## Rhodotorula toruloides RHTO_06477, Leucine-trna ligase

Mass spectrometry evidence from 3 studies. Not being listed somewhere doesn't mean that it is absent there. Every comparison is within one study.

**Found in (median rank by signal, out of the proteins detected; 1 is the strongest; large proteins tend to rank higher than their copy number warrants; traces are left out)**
cultured cells  rank 280 of 2800 (3 studies, 140 to 460)

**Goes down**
Rhodotorula toruloides cells grown on xylose in batch bioreactors | 120 h stationary phase vs 48 h exponential phase | 2x (n=3)
Rhodotorula toruloides cells grown on xylose in batch bioreactors | 168 h late stationary phase vs 48 h exponential phase | 2.3x (n=3)